NCU04470 5'-deoxynucleotidase in Neurospora crassa [Q7RYD7]

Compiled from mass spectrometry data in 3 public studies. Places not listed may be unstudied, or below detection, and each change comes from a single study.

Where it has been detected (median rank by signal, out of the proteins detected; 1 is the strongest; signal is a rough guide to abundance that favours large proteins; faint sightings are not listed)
conidia [rank 930 of 3600 (1 study)]
cultured cells [rank 1200 of 3200 (2 studies, 990 to 1500)]
mycelium [rank 1800 of 3600 (1 study)]